**Coiled-coil domain-containing protein 86 (LOC107056412), Gallus gallus**

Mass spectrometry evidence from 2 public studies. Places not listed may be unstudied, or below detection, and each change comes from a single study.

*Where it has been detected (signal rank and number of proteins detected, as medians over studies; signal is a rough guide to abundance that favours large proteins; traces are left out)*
  chondrogenic micromass culture [#2200 of 5900 (1 study)]
  bursa of Fabricius (Gallus gallus with Reticuloendotheliosis virus) [#3200 of 5600 (1 study)]

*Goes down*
  chondrogenic micromass cultures from chicken embryonic limb bud chondroprogenitor cells | day 6 vs day 1 of chondrogenic culture | 1.5x (n=3)